== Homo sapiens APRT, Adenine phosphoribosyltransferase (entries 1 to 294 of 1176) ==

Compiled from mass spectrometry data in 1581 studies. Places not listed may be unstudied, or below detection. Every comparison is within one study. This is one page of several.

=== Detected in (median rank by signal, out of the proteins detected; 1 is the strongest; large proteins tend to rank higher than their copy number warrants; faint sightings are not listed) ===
- H441 cells	rank 48 of 7600 (3 studies, 43 to 460)
- HEK293 Flp-In cells	rank 65 of 8400 (1 study)
- HMy2.C1R cells	rank 100 of 7700 (1 study)
- OPM-2 cells	rank 110 of 8100 (1 study)
- jejunal enteroids	rank 100 of 6700 (1 study)
- prostate cancer organoids	rank 120 of 7100 (1 study)
- hESC-derived organoids	rank 130 of 7200 (1 study)
- memory T cells	rank 120 of 5500 (1 study)
- H1299 cells	rank 140 of 7300 (3 studies, 140 to 360)
- naive T cells	rank 120 of 5400 (1 study)
- QBI-293 cells	rank 150 of 7000 (1 study)
- EGI-1 cells	rank 140 of 5800 (1 study)
- jejunal mucosa	rank 150 of 6400 (1 study)
- endothelial colony forming cells	rank 180 of 8300 (1 study)
- prostate tumor orthograft (Homo sapiens with Mus musculus)	rank 110 of 3000 (1 study)
- cholangiocytes	rank 200 of 7500 (1 study)
- leukemic stem/progenitor cells	rank 200 of 7800 (1 study)
- LNCaP AI cells	rank 190 of 6700 (1 study)
- skin tumor	rank 190 of 6500 (1 study)
- mobilized peripheral blood CD34+ cells	rank 220 of 8300 (1 study)
- Flp-In 293 cells	rank 220 of 7700 (1 study)
- aortic smooth muscle cells	rank 180 of 5300 (1 study)
- DU145 cells	rank 200 of 6200 (2 studies, 120 to 280)
- imBMEP-A cells	rank 160 of 3500 (1 study)
- rectal cancer	rank 170 of 4000 (1 study)
- CD4+ CAR-T cells	rank 200 of 5100 (1 study)
- skin organoid epidermis	rank 240 of 7100 (1 study)
- KM12SM cells	rank 240 of 6700 (1 study)
- hepatic progenitor cells	rank 170 of 3400 (1 study)
- jejunal enterocytes	rank 230 of 6200 (1 study)
- T47D cells	rank 190 of 4300 (8 studies, middle half 110 to 310)
- LNCaP cells	rank 210 of 5000 (8 studies, middle half 110 to 410)
- adrenal gland	rank 240 of 6300 (3 studies, 140 to 880)
- intestinal epithelial cell monolayers	rank 220 of 5500 (1 study)
- HEK293A cells	rank 200 of 4400 (1 study)
- NCI-H660 cells	rank 300 of 9500 (1 study)
- MV4-11 cells	rank 250 of 6300 (6 studies, 140 to 580)
- LP-1 cells	rank 280 of 8100 (1 study)
- CHLA-266 cells	rank 170 of 2700 (1 study)
- macrophages	rank 190 of 3600 (2 studies, 180 to 210)
- MCF7 cells	rank 220 of 4200 (36 studies, middle half 140 to 420)
- KM12C cells	rank 290 of 6800 (1 study)
- chronic lymphocytic leukemia cells	rank 220 of 3800 (3 studies, 37 to 270)
- epidermis of skin equivalent	rank 220 of 3700 (1 study)
- induced regulatory T cells	rank 210 of 3500 (1 study)
- lymphoma cell lines	rank 340 of 9100 (1 study)
- VL-17A cells	rank 290 of 6100 (1 study)
- MEG-01 cells	rank 320 of 7300 (2 studies, 160 to 470)
- BT-474 cells	rank 290 of 5800 (4 studies, 150 to 1000)
- CD4+CCR6+ T cells	rank 270 of 5000 (1 study)
- bone marrow	rank 240 of 3800 (2 studies, 200 to 280)
- colon cancer cells	rank 300 of 6100 (1 study)
- pluripotent stem cells	rank 300 of 5600 (1 study)
- SW1463 cells	rank 370 of 8600 (1 study)
- cultured adipocytes	rank 310 of 6000 (1 study)
- Caco-2 cells	rank 270 of 4500 (7 studies, 200 to 810)
- C3A cells	rank 240 of 3400 (1 study)
- hepatocyte-like cells	rank 240 of 3300 (1 study)
- HEL cells	rank 310 of 5500 (1 study)
- NCI-H292 cells	rank 190 of 2000 (1 study)
- conventional CD4+ T cells	rank 230 of 3000 (1 study)
- SK-MEL-2 cells	rank 340 of 6600 (1 study)
- T-REx-293 cells	rank 360 of 7100 (2 studies, 280 to 440)
- OVCAR-8 cells	rank 340 of 6000 (3 studies, 280 to 1500)
- pancreatic ductal adenocarcinoma xenograft (Homo sapiens with Mus musculus)	rank 230 of 2800 (1 study)
- circulating osteoprogenitor cells	rank 230 of 2900 (1 study)
- SKM-1 cells	rank 350 of 6000 (1 study)
- iPSC-derived cardiomyocyte differentiation culture	rank 300 of 4400 (1 study)
- Jurkat cells	rank 340 of 5600 (19 studies, middle half 240 to 560)
- intervertebral disc	rank 170 of 1400 (1 study)
- 293T cells (Homo sapiens with Severe acute respiratory syndrome coronavirus 2)	rank 400 of 7600 (1 study)
- PSN1 cells	rank 440 of 8900 (1 study)
- blood outgrowth endothelial cells	rank 420 of 8300 (1 study)
- vertebra	rank 350 of 5700 (1 study)
- NCI-H2030 cells	rank 350 of 5600 (2 studies)
- JeKo-1 cells	rank 350 of 5500 (1 study)
- SiHa cells (Homo sapiens with Human papillomavirus type 16)	rank 300 of 3900 (1 study)
- anterior lens capsule	rank 350 of 5500 (1 study)
- MD55A3 cells	rank 420 of 7700 (1 study)
- cardiac endothelial cells	rank 440 of 8400 (1 study)
- choroid plexus organoids	rank 380 of 6300 (1 study)
- colorectal adenoma	rank 350 of 5200 (2 studies, 330 to 370)
- skin-derived mast cells	rank 310 of 4100 (1 study)
- iPSC-derived midbrain progenitor cells	rank 400 of 6700 (1 study)
- liver endothelial cells	rank 450 of 8400 (1 study)
- iPSC-derived endothelial cells	rank 400 of 6700 (1 study)
- gingival fibroblasts (Homo sapiens with Human alphaherpesvirus 1)	rank 360 of 5200 (1 study)
- CD3+ T cells	rank 280 of 3100 (1 study)
- microglia	rank 430 of 7200 (1 study)
- AML blasts	rank 380 of 5800 (2 studies, 350 to 420)
- lung endothelial cells	rank 460 of 8500 (1 study)
- IMR-90 cells	rank 440 of 7500 (1 study)
- HD-MB03 cells	rank 330 of 4300 (2 studies, 180 to 480)
- A375R cells	rank 380 of 5600 (1 study)
- pancreatic cancer cell lines	rank 300 of 3500 (1 study)
- blood	rank 240 of 2200 (2 studies, 200 to 280)
- reticulocytes	rank 180 of 1200 (1 study)
- brain endothelial cells	rank 480 of 8500 (1 study)
- NT2-D1 cells	rank 360 of 4800 (1 study)
- small intestine epithelium	rank 160 of 890 (1 study)
- CD8+ CAR-T cells	rank 420 of 6400 (1 study)
- kidney endothelial cells	rank 480 of 8500 (1 study)
- patient-derived tumoroids	rank 430 of 6600 (1 study)
- HCT-15 cells	rank 400 of 5900 (2 studies, 290 to 520)
- Flp-In T-REx 293 cells	rank 480 of 8300 (1 study)
- Huh7 xenograft tumor (Homo sapiens with Mus musculus)	rank 350 of 4400 (1 study)
- HEK293 cells	rank 380 of 5300 (54 studies, middle half 260 to 690)
- SeAx cells	rank 310 of 3500 (1 study)
- monocytes (Homo sapiens with Zika virus)	rank 280 of 2800 (1 study)
- trophectoderm-like cells	rank 500 of 8600 (1 study)
- hematopoietic stem cells	rank 320 of 3500 (1 study)
- regulatory T cells	rank 300 of 3100 (1 study)
- 293T cells	rank 400 of 5400 (2 studies, 390 to 410)
- MDA-MB-415 cells	rank 350 of 4000 (1 study)
- CD34+ hematopoietic stem/progenitor cells	rank 460 of 7000 (1 study)
- HUVEC	rank 430 of 6000 (7 studies, 260 to 1200)
- lung microvascular endothelial cells	rank 380 of 4600 (1 study)
- A549 cells (Homo sapiens with Influenza B virus)	rank 410 of 5300 (1 study)
- SaOS-2 cells	rank 470 of 7000 (1 study)
- A549 cells (Homo sapiens with Influenza A virus)	rank 470 of 7100 (4 studies, 350 to 4100)
- H4 neuroglioma cells	rank 340 of 3500 (1 study)
- colon goblet cells	rank 480 of 6800 (1 study)
- 22Rv1 cells	rank 420 of 5100 (9 studies, middle half 180 to 650)
- primary hepatocytes	rank 410 of 4900 (3 studies, 350 to 540)
- MNT-1 cells	rank 450 of 5800 (2 studies, 350 to 540)
- MM.1S cells	rank 450 of 5600 (8 studies, middle half 380 to 830)
- HepaRG cells	rank 280 of 2200 (3 studies, 220 to 310)
- SKOV3-IP1 cells	rank 470 of 6300 (1 study)
- air-liquid interface bronchial epithelial cultures (Homo sapiens with Rhinovirus C)	rank 260 of 1900 (1 study)
- MCF7-TR cells	rank 330 of 3100 (1 study)
- H292 cells	rank 250 of 1700 (1 study)
- NT2 cells	rank 470 of 6100 (2 studies, 360 to 580)
- articular chondrocytes	rank 520 of 7200 (1 study)
- H1792 cells	rank 330 of 2900 (1 study)
- C1R cells	rank 290 of 2200 (1 study)
- EOL-1 cells	rank 460 of 5900 (1 study)
- gingival crevicular fluid (Homo sapiens with microbial community)	rank 300 of 2500 (1 study)
- differentiated neural progenitor cells	rank 470 of 5900 (1 study)
- liver metastasis	rank 510 of 7000 (1 study)
- RT-112 cells	rank 310 of 2600 (2 studies, 52 to 570)
- pancreatic islets	rank 420 of 4700 (3 studies, 300 to 960)
- mature monocyte-derived dendritic cells (Homo sapiens with human herpesvirus 2)	rank 380 of 3800 (1 study)
- MCF10A cells	rank 360 of 3400 (11 studies, middle half 280 to 480)
- Huh-7 Lunet cells	rank 320 of 2700 (1 study)
- exocrine pancreas	rank 480 of 5800 (2 studies, 200 to 750)
- oral squamous cell carcinoma	rank 420 of 4600 (1 study)
- HEK293T cells (Homo sapiens with Severe acute respiratory syndrome coronavirus 2)	rank 450 of 5200 (1 study)
- intestinal organoid monolayers (Homo sapiens with microbial community)	rank 500 of 6300 (1 study)
- mature monocyte-derived dendritic cells	rank 390 of 3800 (1 study)
- PC-3 cells	rank 480 of 5800 (10 studies, middle half 380 to 600)
- pelvis	rank 460 of 5400 (1 study)
- T cells	rank 390 of 3700 (7 studies, 150 to 1200)
- OV81.2 cells	rank 540 of 7200 (1 study)
- EA.hy926 cells	rank 560 of 7900 (2 studies, 260 to 870)
- dermal interstitial fluid	rank 230 of 1300 (1 study)
- mature monocyte-derived dendritic cells (Homo sapiens with human herpesvirus 1)	rank 390 of 3800 (1 study)
- H4 cells	rank 460 of 5100 (1 study)
- SCaBER cells	rank 470 of 5400 (1 study)
- HepG2 cells	rank 490 of 5800 (21 studies, middle half 250 to 1000)
- HEK293T cells	rank 450 of 4900 (49 studies, middle half 260 to 660)
- K562 cells	rank 500 of 5900 (23 studies, middle half 280 to 760)
- monocyte-derived mature dendritic cells	rank 400 of 3900 (1 study)
- spleen	rank 370 of 3200 (1 study)
- coronary artery endothelial cells	rank 410 of 3900 (4 studies, 140 to 760)
- NUGC cells	rank 310 of 2200 (1 study)
- PL45 cells	rank 320 of 2500 (1 study)
- HCC1937 cells	rank 420 of 4100 (1 study)
- Caki-1 cells	rank 310 of 2200 (3 studies, 300 to 640)
- organotypic epidermis	rank 540 of 6700 (1 study)
- PL-21 cells	rank 500 of 5700 (1 study)
- VCaP cells	rank 530 of 6300 (2 studies, 240 to 820)
- monocyte-derived mature dendritic cells (Homo sapiens with Human alphaherpesvirus 1)	rank 420 of 3900 (1 study)
- bone marrow leukemic blasts	rank 310 of 2200 (1 study)
- MUTZ-3 cells	rank 440 of 4200 (1 study)
- pancreatic cancer cells	rank 540 of 6300 (3 studies, 340 to 2700)
- B cells	rank 360 of 2900 (3 studies, 77 to 1700)
- monocyte-derived mature dendritic cells (Homo sapiens with Human alphaherpesvirus 2)	rank 420 of 3900 (1 study)
- HEL92.1.7 cells	rank 520 of 5800 (1 study)
- THP-1 cells	rank 460 of 4400 (20 studies, middle half 280 to 670)
- CD34+ bone marrow cells	rank 440 of 4100 (1 study)
- SUM159PT cells	rank 520 of 5600 (5 studies, 180 to 1100)
- AsPC-1 cells	rank 440 of 4000 (3 studies, 300 to 1900)
- U-87 MG cells	rank 500 of 5200 (4 studies, 250 to 660)
- CD4+ T cells	rank 500 of 5200 (4 studies, 140 to 950)
- OECM-1 cells	rank 570 of 6700 (1 study)
- peripheral blood leukemia cells	rank 520 of 5600 (3 studies, 500 to 720)
- SET-2 cells	rank 540 of 5900 (1 study)
- colorectal tumor	rank 450 of 4000 (5 studies, 290 to 640)
- A549 cells	rank 560 of 6200 (30 studies, middle half 360 to 920)
- LUHMES cells	rank 490 of 4700 (2 studies, 280 to 690)
- ChiPS4 cells	rank 440 of 3900 (1 study)
- HUVEC-CS cells	rank 550 of 5900 (1 study)
- AC16 cells	rank 570 of 6500 (2 studies, 430 to 720)
- naive B cells	rank 410 of 3300 (2 studies)
- tear fluid	rank 350 of 2400 (7 studies, 190 to 460)
- breast lobules	rank 220 of 900 (1 study)
- peripheral blood mononuclear cells	rank 560 of 5900 (5 studies, 200 to 1900)
- Calu-3 cells (Homo sapiens with Severe acute respiratory syndrome coronavirus 2)	rank 620 of 7400 (4 studies, 190 to 2100)
- HAP1 cells	rank 610 of 7000 (12 studies, middle half 450 to 920)
- induced pluripotent stem cells	rank 600 of 7000 (20 studies, middle half 360 to 1100)
- peripheral blood leukocytes	rank 460 of 4100 (1 study)
- umbilical cord blood	rank 340 of 2200 (1 study)
- red blood cells	rank 200 of 760 (5 studies, 160 to 220)
- dermis	rank 370 of 2500 (2 studies, 320 to 420)
- THP-1 macrophages	rank 460 of 4000 (10 studies, middle half 360 to 630)
- A2780 cells	rank 580 of 6100 (4 studies, 330 to 760)
- TT cells	rank 670 of 8100 (1 study)
- monocyte-derived macrophages	rank 530 of 5000 (8 studies, middle half 450 to 760)
- intestine	rank 360 of 2400 (2 studies, 230 to 500)
- OCI-AML2 cells	rank 540 of 5200 (2 studies, 410 to 680)
- THP-1 macrophages (Homo sapiens with Vaccinia virus)	rank 640 of 7200 (1 study)
- melanoma	rank 650 of 7300 (3 studies, 330 to 930)
- ocular surface	rank 300 of 1600 (1 study)
- placenta barrier model	rank 630 of 7000 (1 study)
- enteroids	rank 600 of 6300 (1 study)
- vertebra bone marrow	rank 560 of 5400 (1 study)
- Kasumi-1 cells	rank 510 of 4500 (3 studies, 420 to 520)
- brown adipocytes	rank 420 of 3100 (1 study)
- iPS cells	rank 440 of 3400 (5 studies, 220 to 940)
- medulloblastoma tumor	rank 700 of 8300 (1 study)
- NCI-H23 cells	rank 570 of 5400 (2 studies, 130 to 1000)
- aortic endothelial cells	rank 600 of 6100 (2 studies, 430 to 770)
- Merkel cell carcinoma xenograft tumor (Homo sapiens with Mus musculus)	rank 800 of 11000 (1 study)
- NB4 cells	rank 540 of 4900 (2 studies, 460 to 620)
- medulloblastoma	rank 680 of 7700 (2 studies, 670 to 690)
- OE19 cells	rank 440 of 3200 (1 study)
- tear fluid and conjunctival cells	rank 260 of 1100 (1 study)
- THP-1 cells (Homo sapiens with Semliki Forest virus)	rank 550 of 4900 (1 study)
- hepatocytes	rank 460 of 3500 (7 studies, 220 to 1400)
- brain microvascular endothelial cells	rank 540 of 4900 (5 studies, 470 to 780)
- SW480 cells	rank 630 of 6500 (9 studies, middle half 350 to 1000)
- H9 embryonic stem cells	rank 530 of 4600 (1 study)
- activated CD4+ T cells	rank 460 of 3400 (1 study)
- skull	rank 510 of 4200 (2 studies)
- stratum corneum	rank 470 of 3500 (1 study)
- EBC-1 cells	rank 560 of 5000 (2 studies, 270 to 840)
- liver	rank 540 of 4700 (21 studies, middle half 440 to 760)
- bone marrow mesenchymal progenitor cells	rank 470 of 3500 (1 study)
- iPSC-derived neurons	rank 650 of 6800 (6 studies, 370 to 1100)
- AMO-1 cells	rank 510 of 3900 (2 studies, 320 to 690)
- skin mast cells	rank 440 of 2900 (1 study)
- BE(2)-C cells	rank 600 of 5400 (2 studies, 440 to 760)
- Panc-1 cells	rank 610 of 5600 (8 studies, middle half 420 to 640)
- intervertebral disc (Homo sapiens with Mycobacterium tuberculosis)	rank 300 of 1400 (1 study)
- ES-2 cells	rank 570 of 4800 (1 study)
- MOLM-13 cells	rank 570 of 4800 (4 studies, 340 to 690)
- prostate tumor xenograft	rank 320 of 1500 (1 study)
- JSQ-3 cells	rank 470 of 3300 (1 study)
- trigeminal ganglion	rank 400 of 2300 (1 study)
- Huh1 cells	rank 630 of 5900 (2 studies, 250 to 1000)
- Expi293F cells	rank 480 of 3400 (1 study)
- OCI-AML3 cells	rank 550 of 4300 (3 studies, 360 to 590)
- thyroid gland	rank 520 of 4000 (3 studies, 240 to 710)
- intrahepatic cholangiocarcinoma cell lines	rank 430 of 2700 (1 study)
- aortic valve	rank 520 of 3800 (1 study)
- SW620 cells	rank 590 of 5000 (6 studies, 420 to 1300)
- epidermal keratinocytes	rank 420 of 2600 (2 studies, 250 to 600)
- blood neutrophils	rank 520 of 3800 (9 studies, middle half 390 to 650)
- duodenum	rank 310 of 1300 (2 studies, 280 to 330)
- DLD-1 cells	rank 550 of 4200 (8 studies, middle half 340 to 560)
- neural stem cells	rank 770 of 8400 (2 studies, 470 to 1100)
- pancreatic tumor	rank 600 of 5100 (4 studies, 500 to 1000)
- substantia nigra	rank 590 of 4800 (3 studies, 410 to 2800)
- LGG275 astrocytoma cells	rank 620 of 5300 (1 study)
- SNU-475 cells	rank 270 of 1000 (1 study)
- HT-29 cells	rank 720 of 7100 (6 studies, 230 to 2400)
- MKN cells	rank 400 of 2200 (1 study)
- CD8+ T cells	rank 420 of 2400 (4 studies, 160 to 720)
- cultured cancer cells	rank 790 of 8300 (1 study)
- lung adenocarcinoma cells	rank 650 of 5600 (3 studies, 500 to 3000)
- bone marrow reticulocytes	rank 360 of 1700 (1 study)
- HFF-1 cells	rank 590 of 4700 (4 studies, 310 to 1200)
- HEK293T cells (Homo sapiens with Human immunodeficiency virus 2)	rank 250 of 820 (1 study)
- tumor interstitial fluid	rank 320 of 1400 (2 studies, 260 to 390)
- A375 cells	rank 650 of 5600 (16 studies, middle half 510 to 1100)
- pheochromocytoma cells	rank 520 of 3600 (1 study)
- ovarian tumor	rank 750 of 7300 (3 studies, 270 to 820)
- SK-OV-3 cells	rank 510 of 3400 (6 studies, 450 to 860)
- prostate	rank 440 of 2500 (3 studies, 340 to 1100)
- breast tumor	rank 500 of 3200 (9 studies, middle half 210 to 630)
- pancreas	rank 520 of 3600 (6 studies, 200 to 660)
- HPAF-II cells	rank 460 of 2700 (3 studies, 87 to 1500)
- CaOV3 cells	rank 630 of 5000 (1 study)
- peripheral blood AML blasts	rank 660 of 5500 (1 study)
- B-ALL cells	rank 380 of 1800 (1 study)
- trophectoderm stem cells	rank 490 of 3000 (1 study)
- SH-SY5Y cells	rank 750 of 7100 (16 studies, middle half 500 to 1200)
- ovarian carcinoma	rank 600 of 4400 (1 study)
- skeletal muscle myotubes	rank 530 of 3400 (2 studies, 310 to 740)
- lung tumor	rank 620 of 4700 (5 studies, 450 to 1300)
- SU-DIPGXIII cells	rank 460 of 2600 (1 study)
- SD-1 cells	rank 680 of 5700 (1 study)
- mature scar	rank 340 of 1400 (1 study)
- ML-2 cells	rank 690 of 5800 (1 study)